# Homo sapiens DCP1A (mRNA-decapping enzyme 1A) (entries 1 to 293 of 587)

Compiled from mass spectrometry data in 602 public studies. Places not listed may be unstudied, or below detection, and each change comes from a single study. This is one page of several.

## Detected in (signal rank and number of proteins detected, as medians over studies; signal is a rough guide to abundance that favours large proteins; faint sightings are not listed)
- D283 Med cells | rank 1000 of 9600 (1 study)
- HEK293 Flp-In cells | rank 1000 of 8400 (1 study)
- JJN-3 cells | rank 1000 of 8400 (1 study)
- prostate cancer cells | rank 1300 of 9600 (1 study)
- endothelial colony forming cells | rank 1300 of 8300 (1 study)
- SNU-C5 cells (Homo sapiens with Escherichia coli) | rank 1700 of 9100 (1 study)
- aortic endothelial cells | rank 1700 of 8600 (1 study)
- LS180 cells | rank 1900 of 11000 (1 study)
- brain endothelial cells | rank 1700 of 8500 (1 study)
- SNU-C5 cells | rank 1700 of 8000 (1 study)
- cultured adipocytes | rank 1500 of 6000 (1 study)
- HEK293T cells (Homo sapiens with Severe acute respiratory syndrome coronavirus 2) | rank 1400 of 5200 (1 study)
- TIG-3 cells | rank 1700 of 6700 (1 study)
- kidney endothelial cells | rank 1900 of 8500 (1 study)
- liver endothelial cells | rank 1900 of 8400 (1 study)
- lung endothelial cells | rank 1900 of 8500 (1 study)
- cardiac endothelial cells | rank 2000 of 8400 (1 study)
- blood outgrowth endothelial cells | rank 2000 of 8300 (1 study)
- NLF cells | rank 1300 of 3600 (1 study)
- cultured breast cell line | rank 1900 of 6900 (1 study)
- T-ALL cells | rank 1600 of 4800 (2 studies, 1400 to 1800)
- HCT-15 cells | rank 1800 of 5900 (2 studies, 1200 to 2400)
- NALM-6 cells | rank 2100 of 8100 (1 study)
- BeWo b30 cells | rank 1500 of 4000 (1 study)
- cancer cell lines | rank 2000 of 6900 (2 studies, 1500 to 2600)
- ACH-3P cells | rank 1200 of 2600 (1 study)
- lymphoma cell lines | rank 2400 of 9100 (1 study)
- LM2 cells | rank 2100 of 7400 (1 study)
- colon cancer cells | rank 2000 of 6100 (1 study)
- 22Rv1 cells | rank 1800 of 5200 (7 studies, 1400 to 4400)
- LS1034 cells | rank 2300 of 7900 (1 study)
- iPSC-derived neuronal cells | rank 2300 of 7600 (1 study)
- NCI-H929 cells | rank 2400 of 8500 (1 study)
- LNCaP AI cells | rank 2100 of 6700 (1 study)
- medulloblastoma | rank 2300 of 7700 (2 studies, 2000 to 2600)
- HUVEC | rank 2300 of 7500 (4 studies, 1500 to 5100)
- skin fibroblasts | rank 2300 of 7300 (2 studies, 780 to 3800)
- IMR-32 cells | rank 1500 of 3200 (1 study)
- Huh7 cells (Homo sapiens with MERS coronavirus) | rank 2300 of 6900 (1 study)
- Jurkat cells | rank 2200 of 6200 (17 studies, middle half 1700 to 2500)
- KM12L4a cells | rank 2100 of 5600 (1 study)
- OCI-Ly1 cells | rank 2500 of 7900 (1 study)
- mesangial cells | rank 2300 of 6800 (1 study)
- HEK293T cells | rank 2100 of 5400 (41 studies, middle half 1600 to 2600)
- fibroblasts (Homo sapiens with Human betaherpesvirus 5) | rank 2300 of 6900 (1 study)
- induced hepatocytes | rank 2100 of 5900 (1 study)
- THP-1 macrophages (Homo sapiens with Vaccinia virus) | rank 2400 of 7200 (1 study)
- HFFF2 cells (Homo sapiens with Human betaherpesvirus 5) | rank 2300 of 6800 (1 study)
- medulloblastoma tumor | rank 2600 of 8300 (1 study)
- memory T cells | rank 2100 of 5500 (1 study)
- LM3 cells | rank 2100 of 5300 (1 study)
- LS174T cells | rank 2000 of 4700 (2 studies, 1700 to 2200)
- U1 cells (Homo sapiens with Human immunodeficiency virus 1) | rank 2300 of 6400 (1 study)
- NBL-S cells | rank 1800 of 3900 (1 study)
- colorectal cancer organoids | rank 2300 of 6300 (2 studies, 1900 to 2700)
- THP-1 cells (Homo sapiens with Mycobacterium marinum) | rank 1600 of 3100 (1 study)
- VCaP cells | rank 2300 of 6300 (2 studies, 2300 to 2400)
- tumor pericytes | rank 2200 of 5600 (1 study)
- MDA-MB-231-LM2 cells | rank 2200 of 5600 (1 study)
- naive T cells | rank 2200 of 5400 (1 study)
- Flp-In 293 cells | rank 2600 of 7700 (1 study)
- A549-ACE2 cells (Homo sapiens with Severe acute respiratory syndrome coronavirus 2) | rank 2300 of 5700 (3 studies, 2300 to 3700)
- Calu-3 cells (Homo sapiens with Severe acute respiratory syndrome coronavirus 2) | rank 2600 of 7400 (3 studies, 2300 to 4700)
- glioblastoma cells | rank 2600 of 7200 (3 studies, 2500 to 5400)
- HCT116 cells | rank 2300 of 5800 (27 studies, middle half 1900 to 3000)
- T cells | rank 1900 of 3700 (1 study)
- Patu-T cells | rank 1600 of 2800 (1 study)
- HAP1 cells | rank 2700 of 7100 (9 studies, middle half 2300 to 3700)
- prostate tumor orthograft (Homo sapiens with Mus musculus) | rank 1700 of 3000 (1 study)
- JeKo-1 cells | rank 2400 of 5500 (1 study)
- fibroblasts (Homo sapiens with human cytomegalovirus) | rank 2600 of 6600 (1 study)
- RC-K8 cells | rank 2800 of 7800 (1 study)
- HFF-1 cells (Homo sapiens with Human betaherpesvirus 5) | rank 2300 of 5100 (1 study)
- KM12C cells | rank 2600 of 6800 (1 study)
- OPM-2 cells | rank 2900 of 8100 (1 study)
- SW480 cells | rank 2900 of 7900 (5 studies, 1400 to 3800)
- LP-1 cells | rank 2900 of 8100 (1 study)
- SK-MEL-147 cells | rank 2900 of 8000 (1 study)
- cervical squamous cell carcinoma cells | rank 2600 of 6300 (1 study)
- pluripotent stem cell-derived neurons | rank 2100 of 4100 (1 study)
- U251 cells | rank 2700 of 6600 (2 studies, 2600 to 2700)
- KM12SM cells | rank 2700 of 6700 (1 study)
- SeAx cells | rank 1900 of 3500 (1 study)
- THP-1 macrophages | rank 2300 of 4900 (5 studies, 2200 to 2600)
- SUP-T1 cells | rank 1800 of 3100 (1 study)
- RKO cells | rank 2600 of 6500 (6 studies, 690 to 5000)
- giant cell tumor of bone cells | rank 2800 of 7000 (1 study)
- MOLT-4 cells | rank 2500 of 5600 (2 studies, 1600 to 3300)
- HFF-1 cells | rank 2400 of 5400 (1 study)
- P12-ICHIKAWA cells | rank 1900 of 3300 (1 study)
- SW620 cells | rank 2700 of 6800 (3 studies, 2200 to 3200)
- Mono-Mac-6 cells | rank 2600 of 6000 (1 study)
- SaOS-2 cells | rank 2800 of 7000 (1 study)
- MM6 cells | rank 2600 of 5900 (1 study)
- PNT1A cells | rank 2400 of 5300 (1 study)
- Hep3B2.1-7 cells | rank 2700 of 6600 (1 study)
- colon organoids | rank 2500 of 5400 (2 studies, 2100 to 2900)
- PC-3 cells | rank 2800 of 6900 (7 studies, 2300 to 4200)
- RS4;11 cells | rank 2600 of 5800 (1 study)
- MO3.13 cells | rank 1900 of 3200 (1 study)
- iPSC-derived cardiac cells | rank 2800 of 6800 (1 study)
- NB4 cells | rank 2600 of 6000 (1 study)
- KMS-34 cells | rank 2300 of 4700 (1 study)
- Hs 578T cells | rank 2500 of 5500 (1 study)
- A375 cells | rank 2700 of 6000 (12 studies, middle half 2200 to 3100)
- 1321N1 cells | rank 3600 of 11000 (1 study)
- A549-ACE2 cells | rank 2600 of 5700 (3 studies, 2200 to 3700)
- ovarian tumor | rank 3100 of 8100 (2 studies, 2400 to 3800)
- iPSC-derived neurons | rank 2900 of 6900 (5 studies, 2700 to 4300)
- T-REx-293 cells | rank 2900 of 7100 (2 studies, 1900 to 3900)
- HUVEC-CS cells | rank 2700 of 5900 (1 study)
- OVCAR-8 cells | rank 2800 of 6300 (2 studies, 2600 to 2900)
- MEL202 R625G-DEG cells | rank 3100 of 7900 (1 study)
- 143B cells | rank 2400 of 4500 (1 study)
- ML-2 cells | rank 2700 of 5800 (1 study)
- ALL-SIL cells | rank 2000 of 3300 (1 study)
- U937 cells | rank 2700 of 5800 (5 studies, 440 to 4300)
- hESC-derived organoids | rank 3000 of 7200 (1 study)
- induced neurons | rank 3100 of 7600 (3 studies, 2900 to 3500)
- iPSC-derived dopaminergic neurons | rank 3300 of 8800 (1 study)
- OV81.2 cells | rank 3000 of 7200 (1 study)
- SUM159PT cells | rank 2800 of 6000 (4 studies, 2600 to 3100)
- GSC456 glioblastoma stem cells | rank 3000 of 7000 (1 study)
- NCI-H1568 cells | rank 3000 of 7200 (1 study)
- U2OS cells | rank 3000 of 7000 (10 studies, middle half 2800 to 4200)
- MDA-MB-415 cells | rank 2300 of 4000 (1 study)
- SK-MEL-28 cells | rank 3800 of 11000 (1 study)
- KARPAS-45 cells | rank 2100 of 3400 (1 study)
- AMO-1 cells | rank 2600 of 5300 (1 study)
- HEK293 cells | rank 3000 of 6800 (36 studies, middle half 2500 to 3600)
- HEL92.1.7 cells | rank 2800 of 5800 (1 study)
- SIG-M5 cells | rank 2800 of 5800 (1 study)
- COR-L24 cells | rank 3400 of 8500 (1 study)
- urothelial tumor cells | rank 2200 of 3700 (1 study)
- HFFF-TERT fibroblasts (Homo sapiens with human cytomegalovirus) | rank 2800 of 5800 (1 study)
- conventional CD4+ T cells | rank 2000 of 3000 (1 study)
- LOUCY cells | rank 2200 of 3600 (1 study)
- CCRF-CEM cells | rank 2200 of 3600 (1 study)
- AC16 cells (Homo sapiens with Severe acute respiratory syndrome coronavirus 2) | rank 2400 of 4400 (1 study)
- PEER cells | rank 2100 of 3400 (1 study)
- SK-N-SH cells (Homo sapiens with Severe acute respiratory syndrome coronavirus 2) | rank 2500 of 4600 (1 study)
- A1847 cells | rank 2500 of 4400 (1 study)
- iPSC-derived midbrain progenitor cells | rank 3000 of 6700 (1 study)
- HL-60 cells | rank 2800 of 5500 (4 studies, 1600 to 3200)
- kidney organoids | rank 2300 of 3800 (2 studies, 2100 to 2500)
- cultured cancer cells | rank 3400 of 8300 (1 study)
- HSB-2 cells | rank 2200 of 3300 (1 study)
- BJ-5ta cells | rank 3000 of 6400 (1 study)
- hepatic progenitor cells | rank 2200 of 3400 (1 study)
- lentoid bodies | rank 3500 of 8700 (1 study)
- iPSC-derived neural cells | rank 3400 of 8300 (1 study)
- DLD-1 cells | rank 2600 of 4600 (7 studies, 2100 to 4200)
- LNCaP cells | rank 3000 of 6400 (4 studies, 1900 to 3700)
- THP-1 cells | rank 2900 of 5900 (11 studies, middle half 2400 to 3100)
- 293T cells | rank 2800 of 5400 (2 studies, 1500 to 4000)
- cortical organoids | rank 2600 of 4900 (4 studies, 2200 to 3300)
- monocyte-derived mature dendritic cells | rank 2400 of 3800 (1 study)
- H4 cells | rank 2700 of 5100 (1 study)
- SW48 cells | rank 2200 of 3400 (1 study)
- embryonic stem cells | rank 3400 of 8100 (4 studies, 3100 to 4800)
- regulatory T cells | rank 2100 of 3100 (1 study)
- bone marrow mesenchymal progenitor cells | rank 2200 of 3500 (1 study)
- Kasumi-1 cells | rank 2800 of 5200 (2 studies, 2300 to 3300)
- LPS141 cells | rank 3100 of 6600 (1 study)
- pancreatic cancer cells | rank 3200 of 7000 (2 studies, 2600 to 3800)
- CD4+CCR6+ T cells | rank 2700 of 5000 (1 study)
- PL-21 cells | rank 2900 of 5700 (1 study)
- peripheral blood mononuclear cells | rank 3000 of 6300 (3 studies, 3000 to 3600)
- PLB-985 cells | rank 3000 of 5900 (1 study)
- MV4-11 cells | rank 3000 of 6000 (5 studies, 1600 to 5200)
- NCI-H1975 cells | rank 3400 of 7900 (1 study)
- HFFF-TERT fibroblasts (Homo sapiens with Human betaherpesvirus 5) | rank 3400 of 7800 (1 study)
- HEL cells | rank 2900 of 5500 (1 study)
- NB1 cells | rank 3500 of 8300 (2 studies, 2600 to 4500)
- SH-SY5Y cells | rank 3400 of 7500 (11 studies, middle half 2700 to 3900)
- ECRF24 cells | rank 2200 of 3300 (1 study)
- MKL-1 cells (Homo sapiens with Merkel cell polyomavirus) | rank 2400 of 3900 (1 study)
- SEM cells | rank 3500 of 8100 (1 study)
- osteosarcoma cells | rank 3300 of 7100 (1 study)
- SW480 and SW620 cells | rank 2400 of 3700 (1 study)
- HCC1937 cells | rank 2500 of 4100 (1 study)
- A431 cells | rank 3500 of 8000 (2 studies, 3200 to 3800)
- MIA PaCa-2 cells | rank 3200 of 6500 (6 studies, 1600 to 5100)
- QBI-293 cells | rank 3300 of 7000 (1 study)
- HepG2 cells | rank 3400 of 7400 (14 studies, middle half 2700 to 4100)
- K029A cells | rank 3200 of 6600 (1 study)
- Huh7 xenograft tumor (Homo sapiens with Mus musculus) | rank 2600 of 4400 (1 study)
- BT-474 cells | rank 2900 of 5600 (3 studies, 2800 to 5200)
- A2780 cells | rank 3400 of 7300 (3 studies, 920 to 5100)
- Caco-2 cells (Homo sapiens with Severe acute respiratory syndrome coronavirus 2) | rank 2900 of 5200 (3 studies, 2800 to 4400)
- cerebral organoids | rank 3400 of 7500 (3 studies, 3400 to 3900)
- TEX cells | rank 3200 of 6800 (1 study)
- BT-20 cells | rank 3600 of 8100 (1 study)
- colorectal tumor | rank 4000 of 10000 (1 study)
- low-grade serous ovarian carcinoma cell lines | rank 2900 of 5500 (1 study)
- Huh7 cells | rank 3400 of 7400 (8 studies, middle half 3000 to 4000)
- MRC-5 cells | rank 2700 of 4700 (2 studies, 2000 to 3500)
- monocyte-derived mature dendritic cells (Homo sapiens with Human alphaherpesvirus 2) | rank 2500 of 3800 (1 study)
- Merkel cell carcinoma xenograft tumor (Homo sapiens with Mus musculus) | rank 4100 of 11000 (1 study)
- MOLT-16 cells | rank 2300 of 3400 (1 study)
- HLE-B3 cells | rank 2700 of 4600 (1 study)
- WaGa cells (Homo sapiens with Merkel cell polyomavirus) | rank 2600 of 4200 (1 study)
- ME-1 cells | rank 3100 of 5800 (1 study)
- patient-derived glioblastoma cells | rank 2600 of 4100 (1 study)
- HT-29 cells | rank 3500 of 7500 (5 studies, 1800 to 5200)
- SK-BR-3 cells | rank 3000 of 5700 (2 studies, 2700 to 3400)
- MM.1S cells | rank 3100 of 5900 (7 studies, 2200 to 4300)
- KG-1a cells | rank 3100 of 6000 (1 study)
- dermal microvascular endothelial cells | rank 3300 of 6500 (1 study)
- T47D cells | rank 2800 of 4800 (3 studies, 2100 to 3100)
- bone marrow mesenchymal stem cells | rank 3400 of 7100 (1 study)
- SNU-423 cells | rank 3300 of 6600 (1 study)
- SU.86.86 cells | rank 3600 of 7900 (1 study)
- NCI-H2030 cells | rank 3100 of 5600 (2 studies, 2700 to 3400)
- Caco-2 cells | rank 2900 of 5100 (2 studies, 1300 to 4500)
- trophoblast stem cells | rank 3000 of 5200 (2 studies, 2700 to 3200)
- keratinocytes | rank 2700 of 4300 (1 study)
- AML cells | rank 3200 of 6200 (2 studies, 3200 to 3300)
- granulosa cells | rank 2800 of 4600 (1 study)
- stem cell-derived islets | rank 2800 of 4700 (1 study)
- SCaBER cells | rank 3000 of 5400 (1 study)
- iPSC-derived retinal pigment epithelium | rank 3600 of 7600 (1 study)
- EOL-1 cells | rank 3200 of 5900 (1 study)
- UT-7 cells | rank 3200 of 5900 (1 study)
- RPMI-8226 cells | rank 3300 of 6200 (2 studies, 2900 to 3600)
- KYSE-270 cells | rank 3800 of 8300 (1 study)
- Ewing sarcoma cells | rank 3600 of 7300 (1 study)
- fibroblasts | rank 3600 of 7300 (3 studies, 3100 to 4500)
- Ramos cells | rank 3400 of 6700 (2 studies)
- neural stem cells | rank 3800 of 8400 (2 studies, 3400 to 4200)
- monocyte-derived mature dendritic cells (Homo sapiens with Human alphaherpesvirus 1) | rank 2600 of 3900 (1 study)
- umbilical vein endothelial cells | rank 3200 of 5900 (3 studies, 2900 to 3600)
- K562 cells | rank 3500 of 7000 (15 studies, middle half 3100 to 4200)
- SCC13 cells | rank 2800 of 4400 (1 study)
- Ishikawa cells | rank 3100 of 5400 (2 studies, 2500 to 3700)
- cardiac organoids | rank 3400 of 6600 (1 study)
- RPE1 cells | rank 3000 of 5100 (2 studies, 2700 to 3300)
- UM-UC-3 cells | rank 3000 of 5200 (1 study)
- TT cells | rank 3800 of 8100 (1 study)
- enteroids | rank 3400 of 6300 (1 study)
- Huh7 cells (Homo sapiens with Severe acute respiratory syndrome coronavirus 2) | rank 3300 of 5900 (2 studies, 2100 to 4400)
- iPSC-derived myoblasts | rank 3200 of 5700 (1 study)
- AsPC-1 cells | rank 2700 of 4000 (1 study)
- mesenchymal stem cells | rank 3700 of 7500 (1 study)
- HMy2.C1R cells | rank 3800 of 7700 (1 study)
- cancer-associated fibroblasts | rank 3500 of 6700 (2 studies, 2600 to 4500)
- pericytes | rank 3500 of 6500 (1 study)
- WM239A cells | rank 3600 of 7200 (1 study)
- A-498 cells | rank 3700 of 7400 (1 study)
- MOLM-13 cells | rank 3300 of 5800 (3 studies, 2400 to 4600)
- CD34+ hematopoietic stem/progenitor cells | rank 3600 of 7000 (1 study)
- pericytes (Homo sapiens with Human immunodeficiency virus 1 with Severe acute respiratory syndrome coronavirus 2) | rank 3500 of 6500 (1 study)
- transplanted colon organoids | rank 3500 of 6700 (1 study)
- CD4+ T cells | rank 3800 of 7700 (2 studies, 3600 to 4000)
- EBC-1 cells | rank 3600 of 7100 (1 study)
- OCI-AML3 cells | rank 2800 of 4300 (3 studies, 2600 to 2900)
- neural progenitor cells | rank 3700 of 7300 (3 studies, 3200 to 4000)
- MRC-5 cells (Homo sapiens with Simian adenovirus Y25 with Severe acute respiratory syndrome coronavirus 2) | rank 3300 of 5900 (1 study)
- hTERT RPE-1 cells | rank 3800 of 7800 (2 studies, 3600 to 4100)
- kidney tubular epithelial cells | rank 4200 of 9200 (1 study)
- monocyte-derived macrophages | rank 3400 of 6300 (2 studies, 2700 to 4200)
- HPAC cells | rank 3400 of 6100 (1 study)
- mobilized peripheral blood CD34+ cells | rank 4000 of 8300 (1 study)
- OCI-AML5 cells | rank 3300 of 5900 (1 study)
- iPSC-derived cardiomyocytes | rank 3500 of 6400 (4 studies, 2900 to 4400)
- HFFF2 cells | rank 3600 of 6700 (1 study)
- iPSC-derived astrocytes (Homo sapiens with JC polyomavirus) | rank 3800 of 7600 (1 study)
- KM12 cells | rank 3200 of 5500 (2 studies, 2900 to 3600)
- A549 cells (Homo sapiens with Influenza A virus) | rank 4000 of 8600 (3 studies, 2900 to 5000)
- GP2d cells | rank 3400 of 6200 (1 study)
- KG-1 cells | rank 3400 of 6000 (1 study)
- MNT-1 cells | rank 3300 of 5800 (2 studies, 2300 to 4400)
- pericytes (Homo sapiens with Severe acute respiratory syndrome coronavirus 2) | rank 3500 of 6500 (1 study)
- SD-1 cells | rank 3300 of 5700 (1 study)
- SK-N-BE(2) cells | rank 3600 of 6600 (2 studies, 3400 to 3800)
- NT2 cells | rank 3500 of 6100 (2 studies, 1400 to 5500)
- MCF-7 cells | rank 3900 of 7800 (10 studies, middle half 2800 to 4400)
- ovarian clear cell carcinoma cells | rank 3500 of 6100 (1 study)
- melanoma cells | rank 3800 of 7400 (1 study)
- MDA-MB-231 cells | rank 3500 of 6200 (13 studies, middle half 2400 to 3600)
- SET-2 cells | rank 3400 of 5900 (1 study)
- MDA-MB-468 cells | rank 3700 of 6700 (3 studies, 2800 to 3900)
- peripheral blood leukemia cells | rank 3400 of 5700 (2 studies, 3300 to 3400)
- A375R cells | rank 3400 of 5600 (1 study)
- HT-1080 cells | rank 3700 of 6600 (4 studies, 2200 to 3900)
- skin tumor | rank 3600 of 6500 (1 study)
- MFM223 and MDA-MB-231 cells | rank 3800 of 6900 (1 study)
- 293T cells (Homo sapiens with Severe acute respiratory syndrome coronavirus 2) | rank 3900 of 7600 (1 study)
- colon | rank 3400 of 5800 (2 studies, 2500 to 4400)
- tumor | rank 3600 of 6200 (1 study)
- Panc 10.05 cells | rank 3400 of 5500 (1 study)
- PANC-1 cells | rank 4000 of 7800 (3 studies, 3800 to 4300)
- THP-1 cells (Homo sapiens with Semliki Forest virus) | rank 3200 of 4900 (1 study)